== Rattus norvegicus Slbp (Histone RNA hairpin-binding protein) [B3DM97] ==

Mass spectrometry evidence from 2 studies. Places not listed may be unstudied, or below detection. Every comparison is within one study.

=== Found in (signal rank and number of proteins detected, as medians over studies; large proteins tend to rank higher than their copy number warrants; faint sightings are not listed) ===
  R28 cells [no. 2800 of 4200 (1 study)]
  INS-1E cells [no. 5200 of 10000 (1 study)]

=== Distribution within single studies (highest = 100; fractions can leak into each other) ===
  fractions of INS-1E cells: cytoplasm 100, membranes 70, whole 59, nucleus 34

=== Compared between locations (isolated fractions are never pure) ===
  nucleus vs total lysate, in Rattus norvegicus INS-1E cells: 1.8-fold lower (n=3)